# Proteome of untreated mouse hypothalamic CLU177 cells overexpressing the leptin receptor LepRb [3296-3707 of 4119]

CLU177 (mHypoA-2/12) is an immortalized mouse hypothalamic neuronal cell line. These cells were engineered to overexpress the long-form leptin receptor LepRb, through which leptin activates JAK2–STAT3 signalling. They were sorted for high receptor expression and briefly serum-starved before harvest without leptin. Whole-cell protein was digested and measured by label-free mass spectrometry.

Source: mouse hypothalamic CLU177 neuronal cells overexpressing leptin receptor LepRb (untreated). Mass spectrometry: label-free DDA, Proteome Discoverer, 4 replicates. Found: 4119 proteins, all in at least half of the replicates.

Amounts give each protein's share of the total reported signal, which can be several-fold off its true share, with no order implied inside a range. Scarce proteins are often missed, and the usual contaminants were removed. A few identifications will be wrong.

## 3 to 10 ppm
Symbol,Protein
Aar2,Protein AAR2 homolog
Aars2,"Alanine--tRNA ligase, mitochondrial"
Abcb10,"ATP-binding cassette sub-family B member 10, mitochondrial"
Abhd10,"Palmitoyl-protein thioesterase ABHD10, mitochondrial"
Abhd11,sn-1-specific diacylglycerol lipase ABHD11
Abraxas2,BRISC complex subunit Abraxas 2
Abt1,Activator of basal transcription 1
Acox1,Peroxisomal acyl-coenzyme A oxidase 1
Acsl3,Fatty acid CoA ligase Acsl3
Acss2,"Acetyl-coenzyme A synthetase, cytoplasmic"
Acyp1,Acylphosphatase-1
Adamts1,A disintegrin and metalloproteinase with thrombospondin motifs 1
Adat3,Probable inactive tRNA-specific adenosine deaminase-like protein 3
Add3,Gamma-adducin
Afap1,Actin filament-associated protein 1
Aga,N(4)-(beta-N-acetylglucosaminyl)-L-asparaginase
Ak6,Adenylate kinase isoenzyme 6
Akt1s1,Proline-rich AKT1 substrate 1
Amfr,E3 ubiquitin-protein ligase AMFR
Amotl2,Angiomotin-like protein 2
Ankh,Mineralization regulator ANKH
Ankrd28,Serine/threonine-protein phosphatase 6 regulatory ankyrin repeat subunit A
Apbb2,Amyloid beta precursor protein binding family B member 2
Arhgap10,Rho GTPase-activating protein 10
Arhgap5,Rho GTPase-activating protein 5
Arhgef5,Rho guanine nucleotide exchange factor 5
Ark2n,Protein ARK2N
Arl14ep,ARL14 effector protein
Armc8,Armadillo repeat-containing protein 8
Armh3,Armadillo-like helical domain-containing protein 3
Arpc1a,Actin-related protein 2/3 complex subunit 1A
Asf1b,Histone chaperone ASF1B
Atg4b,Cysteine protease ATG4B
Atg7,Ubiquitin-like modifier-activating enzyme ATG7
Atp6v0a1,V-type proton ATPase 116 kDa subunit a 1
Atp6v1f,V-type proton ATPase subunit F
Aurka,Aurora kinase A
Banf1,Barrier-to-autointegration factor
Bckdk,Branched-chain alpha-ketoacid dehydrogenase kinase
Bnip2,BCL2/adenovirus E1B 19 kDa protein-interacting protein 2
Brap,BRCA1-associated protein
Brat1,Integrator complex assembly factor BRAT1
Brcc3,Lys-63-specific deubiquitinase BRCC36
Brd3,Bromodomain-containing protein 3
Brd8,Bromodomain-containing protein 8
Bst2,Bone marrow stromal antigen 2
Card19,Caspase recruitment domain-containing protein 19
Cask,Peripheral plasma membrane protein CASK
Cbfb,Core-binding factor subunit beta
Ccdc127,Coiled-coil domain-containing protein 127
Ccdc80,Coiled-coil domain-containing protein 80
Ccnk,Cyclin-K
Ccnl1,Cyclin-L1
Cd151,CD151 antigen
Cdc40,Pre-mRNA-processing factor 17
Cdca3,Cell division cycle-associated protein 3
Cdk5,Cyclin-dependent kinase 5
Cdk5rap2,CDK5 regulatory subunit-associated protein 2
Chchd6,MICOS complex subunit Mic25
Chm,Rab proteins geranylgeranyltransferase component A 1
Chmp7,Charged multivesicular body protein 7
Chrac1,Chromatin accessibility complex protein 1
Cit,Citron Rho-interacting kinase
Cks1b,Cyclin-dependent kinases regulatory subunit 1
Cnot8,CCR4-NOT transcription complex subunit 8
Coasy,Bifunctional coenzyme A synthase
Col2a1,Collagen alpha-1(II) chain
Commd1,COMM domain-containing protein 1
Commd3,COMM domain-containing protein 3
Commd4,COMM domain-containing protein 4
Comtd1,Catechol O-methyltransferase domain-containing protein 1
Coq9,"Ubiquinone biosynthesis protein COQ9, mitochondrial"
Cotl1,Coactosin-like protein
Cpt2,"Carnitine O-palmitoyltransferase 2, mitochondrial"
Cr1l,Complement component receptor 1-like protein
Cstf2t,Cleavage stimulation factor subunit 2 tau variant
Ctc1,CST complex subunit CTC1
Ctif,CBP80/20-dependent translation initiation factor
Ctu2,Cytoplasmic tRNA 2-thiolation protein 2
Dbi,Acyl-CoA-binding protein
Dcaf13,DDB1- and CUL4-associated factor 13
Dcaf7,DDB1- and CUL4-associated factor 7
Ddrgk1,DDRGK domain-containing protein 1
Ddt,D-dopachrome decarboxylase
Dhps,Deoxyhypusine synthase
Dhrs13,Dehydrogenase/reductase SDR family member 13
Dhx8,ATP-dependent RNA helicase DHX8
Dnajc1,DnaJ homolog subfamily C member 1
Dnajc17,DnaJ homolog subfamily C member 17
Dnm1,Dynamin-1
Dph5,Diphthine methyl ester synthase
Dpy19l1,Protein C-mannosyl-transferase DPY19L1
Dtd1,D-aminoacyl-tRNA deacylase 1
Dus3l,tRNA-dihydrouridine(47) synthase [NAD(P)(+)]-like
Dynll2,"Dynein light chain 2, cytoplasmic"
Ecd,Protein ecdysoneless homolog
Ect2,Protein ECT2
Eefsec,Selenocysteine-specific elongation factor
Ehbp1,EH domain-binding protein 1
Eif1ad,Probable RNA-binding protein EIF1AD
Eif2d,Eukaryotic translation initiation factor 2D
Elmo2,Engulfment and cell motility protein 2
Elovl1,Very long chain fatty acid elongase 1
Ensa,Alpha-endosulfine
Eogt,EGF domain-specific O-linked N-acetylglucosamine transferase
Ep400,E1A-binding protein p400
Epn1,Epsin-1
Ermp1,Endoplasmic reticulum metallopeptidase 1
Ess2,Splicing factor ESS-2 homolog
Exoc3,Exocyst complex component 3
Exog,"Nuclease EXOG, mitochondrial"
Fadd,FAS-associated death domain protein
Fam111a,Serine protease FAM111A
Fam118b,Protein FAM118B
Fbn1,Fibrillin-1
Fbxo2,F-box only protein 2
Fdxr,"NADPH:adrenodoxin oxidoreductase, mitochondrial"
Fgd3,"FYVE, RhoGEF and PH domain-containing protein 3"
Fhod1,FH1/FH2 domain-containing protein 1
Fnbp4,Formin-binding protein 4
Fosl1,Fos-related antigen 1
Frmd4a,FERM domain-containing protein 4A
Fyttd1,UAP56-interacting factor
Galk2,N-acetylgalactosamine kinase
Gcdh,"Glutaryl-CoA dehydrogenase, mitochondrial"
Gfer,FAD-linked sulfhydryl oxidase ALR
Ghitm,Growth hormone-inducible transmembrane protein
Gins2,DNA replication complex GINS protein PSF2
Glmn,Glomulin
Gmip,GEM-interacting protein
Gnai1,Guanine nucleotide-binding protein G(i) subunit alpha-1
Gnl3l,Guanine nucleotide-binding protein-like 3-like protein
Golga5,Golgin subfamily A member 5
Gpn1,GPN-loop GTPase 1
Gpn3,GPN-loop GTPase 3
Gripap1,GRIP1-associated protein 1
Gsk3a,Glycogen synthase kinase-3 alpha
Gstz1,Maleylacetoacetate isomerase
Gtf3c4,General transcription factor 3C polypeptide 4
Hacd2,Very-long-chain (3R)-3-hydroxyacyl-CoA dehydratase 2
Haus1,HAUS augmin-like complex subunit 1
Hdac6,Protein deacetylase HDAC6
Hdgfl3,Hepatoma-derived growth factor-related protein 3
Hdhd3,Haloacid dehalogenase-like hydrolase domain-containing protein 3
Hebp1,Heme-binding protein 1
Hmces,Abasic site processing protein HMCES
Hmg20a,High mobility group protein 20A
Hsbp1,Heat shock factor-binding protein 1
Hsdl1,Inactive hydroxysteroid dehydrogenase-like protein 1
Hspa1l,Heat shock 70 kDa protein 1-like
Htra1,Serine protease HTRA1
Igf1r,Insulin-like growth factor 1 receptor
Igf2r,Cation-independent mannose-6-phosphate receptor
Ints4,Integrator complex subunit 4
Ints5,Integrator complex subunit 5
Ipo8,Importin-8
Irf3,Interferon regulatory factor 3
Jam3,Junctional adhesion molecule C
Jun,Transcription factor Jun
Kdelr2,ER lumen protein-retaining receptor 2
Kdm2a,Lysine-specific demethylase 2A
Kif1b,Kinesin-like protein KIF1B
Kif1c,Kinesin-like protein KIF1C
Kifbp,KIF-binding protein
Knstrn,Small kinetochore-associated protein
Lamtor2,Ragulator complex protein LAMTOR2
Lancl1,Glutathione S-transferase LANCL1
Larp4b,La-related protein 4B
Lias,"Lipoyl synthase, mitochondrial"
Lipa,Lysosomal acid lipase/cholesteryl ester hydrolase
Lpgat1,Acyl-CoA:lysophosphatidylglycerol acyltransferase 1
Lrrc20,Leucine-rich repeat-containing protein 20
Lrrc57,Leucine-rich repeat-containing protein 57
Lsm1,U6 snRNA-associated Sm-like protein LSm1
Manbal,Protein MANBAL
Map3k7,Mitogen-activated protein kinase kinase kinase 7
Map4k4,Mitogen-activated protein kinase kinase kinase kinase 4
Mcam,Cell surface glycoprotein MUC18
Mcl1,Induced myeloid leukemia cell differentiation protein Mcl-1 homolog
Meaf6,Chromatin modification-related protein MEAF6
Med15,Mediator of RNA polymerase II transcription subunit 15
Med20,Mediator of RNA polymerase II transcription subunit 20
Med24,Mediator of RNA polymerase II transcription subunit 24
Med27,Mediator of RNA polymerase II transcription subunit 27
Med8,Mediator of RNA polymerase II transcription subunit 8
Mettl3,N(6)-adenosine-methyltransferase catalytic subunit METTL3
Mff,Mitochondrial fission factor
Mfsd1,Lysosomal dipeptide transporter MFSD1
Mgat2,"Alpha-1,6-mannosyl-glycoprotein 2-beta-N-acetylglucosaminyltransferase"
Mia2,Melanoma inhibitory activity protein 2
Micu1,"Calcium uptake protein 1, mitochondrial"
Mlf2,Myeloid leukemia factor 2
Mob4,MOB-like protein phocein
Mon2,Protein MON2 homolog
Morc3,MORC family CW-type zinc finger protein 3
Mpdu1,Mannose-P-dolichol utilization defect 1 protein
Mrfap1,MORF4 family-associated protein 1
Mrpl18,Large ribosomal subunit protein uL18m
Mrpl20,Large ribosomal subunit protein bL20m
Mrpl22,Large ribosomal subunit protein uL22m
Mrpl3,Large ribosomal subunit protein uL3m
Mrpl30,Large ribosomal subunit protein uL30m
Mrpl41,Large ribosomal subunit protein mL41
Mrpl43,Large ribosomal subunit protein mL43
Mrps17,Small ribosomal subunit protein uS17m
Msi2,RNA-binding protein Musashi homolog 2
Mta3,Metastasis-associated protein MTA3
Mtor,Serine/threonine-protein kinase mTOR
Mtres1,Mitochondrial transcription rescue factor 1
Myo18a,Unconventional myosin-XVIIIa
Myo1d,Unconventional myosin-Id
Myo9b,Unconventional myosin-IXb
Naa16,"N-alpha-acetyltransferase 16, NatA auxiliary subunit"
Naa30,N-alpha-acetyltransferase 30
Naga,Alpha-N-acetylgalactosaminidase
Nagpa,N-acetylglucosamine-1-phosphodiester alpha-N-acetylglucosaminidase
Nbea,Neurobeachin
Nbn,Nibrin
Ncbp3,Nuclear cap-binding protein subunit 3
Nceh1,Neutral cholesterol ester hydrolase 1
Ndufaf1,"Complex I intermediate-associated protein 30, mitochondrial"
Ndufs8,"NADH dehydrogenase [ubiquinone] iron-sulfur protein 8, mitochondrial"
Nedd1,Protein NEDD1
Nek9,Serine/threonine-protein kinase Nek9
Nfib,Nuclear factor 1 B-type
Nfya,Nuclear transcription factor Y subunit alpha
Nkap,NF-kappa-B-activating protein
Noa1,Nitric oxide-associated protein 1
Npc1,NPC intracellular cholesterol transporter 1
Nsmce1,Non-structural maintenance of chromosomes element 1 homolog
Nsrp1,Nuclear speckle splicing regulatory protein 1
Nsun5,28S rRNA (cytosine-C(5))-methyltransferase
Nt5dc1,5'-nucleotidase domain-containing protein 1
Nt5dc3,5'-nucleotidase domain-containing protein 3
Nup43,Nucleoporin Nup43
Nusap1,Nucleolar and spindle-associated protein 1
Oga,Protein O-GlcNAcase
Orc3,Origin recognition complex subunit 3
Orc4,Origin recognition complex subunit 4
Osbpl3,Oxysterol-binding protein-related protein 3
Osgep,tRNA N6-adenosine threonylcarbamoyltransferase
Otulin,Ubiquitin thioesterase otulin
Oxa1l,Mitochondrial inner membrane protein OXA1L
Pals1,Protein PALS1
Pank4,4'-phosphopantetheine phosphatase
Papola,Poly(A) polymerase alpha
Pard6b,Partitioning defective 6 homolog beta
Parg,Poly(ADP-ribose) glycohydrolase
Patl1,Protein PAT1 homolog 1
Pcdhga4,Protocadherin gamma-A4
Pdcl,Phosducin-like protein
Pelo,Protein pelota homolog
Pgm3,Phosphoacetylglucosamine mutase
Phf2,Lysine-specific demethylase PHF2
Pithd1,PITH domain-containing protein 1
Pld3,5'-3' exonuclease PLD3
Plekhf1,Pleckstrin homology domain-containing family F member 1
Plgrkt,Plasminogen receptor (KT)
Plk1,Serine/threonine-protein kinase PLK1
Plpp3,Phospholipid phosphatase 3
Polb,DNA polymerase beta
Pold2,DNA polymerase delta subunit 2
Polr1f,DNA-directed RNA polymerase I subunit RPA43
Pop4,Ribonuclease P protein subunit p29
Ppa2,"Inorganic pyrophosphatase 2, mitochondrial"
Ppif,"Peptidyl-prolyl cis-trans isomerase F, mitochondrial"
Ppp1r12c,Protein phosphatase 1 regulatory subunit 12C
Ppp1r21,Protein phosphatase 1 regulatory subunit 21
Ppp2r5e,Serine/threonine-protein phosphatase 2A 56 kDa regulatory subunit epsilon isoform
Ppp3cb,Serine/threonine-protein phosphatase 2B catalytic subunit beta isoform
Ppt1,Palmitoyl-protein thioesterase 1
Prune2,Protein prune homolog 2
Psen1,Presenilin-1
Psme4,Proteasome activator complex subunit 4
Ptgr3,Prostaglandin reductase-3
Ptp4a2,Protein tyrosine phosphatase type IVA 2
Ptpmt1,Phosphatidylglycerophosphatase and protein-tyrosine phosphatase 1
Ptpn14,Tyrosine-protein phosphatase non-receptor type 14
Pxdn,Peroxidasin homolog
Pycr1,"Pyrroline-5-carboxylate reductase 1, mitochondrial"
Q3TQI7,Splicing factor C9orf78 homolog
Q3U6N9,UPF0488 protein C8orf33 homolog
Q8K039,Uncharacterized protein KIAA1143 homolog
Qtrt2,Queuine tRNA-ribosyltransferase accessory subunit 2
R3hcc1,R3H and coiled-coil domain-containing protein 1
Rab11a,Ras-related protein Rab-11A
Rab11fip5,Rab11 family-interacting protein 5
Rab22a,Ras-related protein Rab-22A
Rab39b,Ras-related protein Rab-39B
Rabep1,Rab GTPase-binding effector protein 1
Rabep2,Rab GTPase-binding effector protein 2
Rabgef1,Rab5 GDP/GTP exchange factor
Rala,Ras-related protein Ral-A
Rap2b,Ras-related protein Rap-2b
Rbbp5,Retinoblastoma-binding protein 5
Rbbp6,E3 ubiquitin-protein ligase RBBP6
Rbm5,RNA-binding protein 5
Rcn1,Reticulocalbin-1
Relch,RAB11-binding protein RELCH
Rexo4,RNA exonuclease 4
Rhot2,Mitochondrial Rho GTPase 2
Rilpl1,RILP-like protein 1
Riok1,Serine/threonine-protein kinase RIO1
Rnf14,E3 ubiquitin-protein ligase RNF14
Rngtt,mRNA-capping enzyme
Rpap1,RNA polymerase II-associated protein 1
Rprd2,Regulation of nuclear pre-mRNA domain-containing protein 2
Rsl24d1,Probable ribosome biogenesis protein RLP24
Rsrc1,Serine/Arginine-related protein 53
Rsrc2,Arginine/serine-rich coiled-coil protein 2
Saal1,Protein SAAL1
Sdf2,Stromal cell-derived factor 2
Sdf4,45 kDa calcium-binding protein
Sel1l,Protein sel-1 homolog 1
Sgpp1,Sphingosine-1-phosphate phosphatase 1
Shq1,Protein SHQ1 homolog
Ska1,SKA complex subunit 1
Slc35b2,Adenosine 3'-phospho 5'-phosphosulfate transporter 1
Slc39a7,Zinc transporter SLC39A7
Smarcad1,SWI/SNF-related matrix-associated actin-dependent regulator of chromatin subfamily A containing DEAD/H box 1
Smarcd2,SWI/SNF-related matrix-associated actin-dependent regulator of chromatin subfamily D member 2
Smn1,Survival motor neuron protein
Snap29,Synaptosomal-associated protein 29
Snip1,Smad nuclear-interacting protein 1
Snrpg,Small nuclear ribonucleoprotein G
Snx8,Sorting nexin-8
Sp3,Transcription factor Sp3
Spg21,Maspardin
Spin1,Spindlin-1
Sqor,"Sulfide:quinone oxidoreductase, mitochondrial"
Ssu72,RNA polymerase II subunit A C-terminal domain phosphatase SSU72
Stat6,Signal transducer and transcription activator 6
Steap1,STEAP1 protein
Steap3,Metalloreductase STEAP3
Stim2,Stromal interaction molecule 2
Stk4,Serine/threonine-protein kinase 4
Stn1,CST complex subunit STN1
Ston1,Stonin-1
Strip1,Striatin-interacting protein 1
Stx6,Syntaxin-6
Stxbp3,Syntaxin-binding protein 3
Suox,"Sulfite oxidase, mitochondrial"
Supv3l1,"ATP-dependent RNA helicase SUPV3L1, mitochondrial"
Tanc1,Protein TANC1
Tars2,"Threonine--tRNA ligase, mitochondrial"
Tbc1d1,TBC1 domain family member 1
Tcf12,Transcription factor 12
Tcf3,Transcription factor E2-alpha
Tex30,Testis-expressed protein 30
Thbd,Thrombomodulin
Thoc7,THO complex subunit 7 homolog
Tia1,Cytotoxic granule associated RNA binding protein TIA1
Tigar,"Fructose-2,6-bisphosphatase TIGAR"
Timm22,Mitochondrial import inner membrane translocase subunit Tim22
Timm29,Mitochondrial import inner membrane translocase subunit Tim29
Tm2d2,TM2 domain-containing protein 2
Tmem11,"Transmembrane protein 11, mitochondrial"
Tmlhe,"Trimethyllysine dioxygenase, mitochondrial"
Tmx4,Thioredoxin-related transmembrane protein 4
Tollip,Toll-interacting protein
Topbp1,DNA topoisomerase 2-binding protein 1
Tox4,TOX high mobility group box family member 4
Tpbg,Trophoblast glycoprotein
Tpst2,Protein-tyrosine sulfotransferase 2
Tram1,Translocating chain-associated membrane protein 1
Trim25,E3 ubiquitin/ISG15 ligase TRIM25
Trim3,Tripartite motif-containing protein 3
Trim33,E3 ubiquitin-protein ligase TRIM33
Trim44,Tripartite motif-containing protein 44
Trim56,E3 ubiquitin-protein ligase TRIM56
Trip4,Activating signal cointegrator 1
Trmt10a,tRNA methyltransferase 10 homolog A
Trmt1l,tRNA (guanine(27)-N(2))-dimethyltransferase
Trmt5,tRNA (guanine(37)-N(1))-methyltransferase
Tspan31,Tetraspanin-31
Tspan9,Tetraspanin-9
Ttc33,Tetratricopeptide repeat protein 33
Ttc9c,Tetratricopeptide repeat protein 9C
Tubgcp3,Gamma-tubulin complex component 3
Tubgcp4,Gamma-tubulin complex component 4
Txndc12,Thioredoxin domain-containing protein 12
Ubac2,Ubiquitin-associated domain-containing protein 2
Ube2e2,Ubiquitin-conjugating enzyme E2 E2
Ube2j2,Ubiquitin-conjugating enzyme E2 J2
Ufl1,E3 UFM1-protein ligase 1
Ufsp2,Ufm1-specific protease 2
Uprt,Uracil phosphoribosyltransferase homolog
Uqcc1,Ubiquinol-cytochrome c reductase complex assembly factor 1
Usp25,Ubiquitin carboxyl-terminal hydrolase 25
Usp8,Ubiquitin carboxyl-terminal hydrolase 8
Utp25,U3 small nucleolar RNA-associated protein 25 homolog
Vamp2,Vesicle-associated membrane protein 2
Vamp4,Vesicle-associated membrane protein 4
Vasn,Vasorin
Vcan,Versican core protein
Vcpip1,Deubiquitinating protein VCPIP1
Vps13a,Intermembrane lipid transfer protein VPS13A
Vps16,Vacuolar protein sorting-associated protein 16 homolog
Vps33a,Vacuolar protein sorting-associated protein 33A
Wasf1,Actin-binding protein WASF1
Wbp2,WW domain-binding protein 2
Wbp4,WW domain-binding protein 4
Wipf2,WAS/WASL-interacting protein family member 2
Wls,Protein wntless homolog
Wtap,Pre-mRNA-splicing regulator WTAP
Yif1a,Protein YIF1A
Yju2,Splicing factor YJU2
Yy1,Transcriptional repressor protein YY1
Zcchc8,Zinc finger CCHC domain-containing protein 8
Zfpl1,Zinc finger protein-like 1
Znf330,Zinc finger protein 330
Znhit6,Box C/D snoRNA protein 1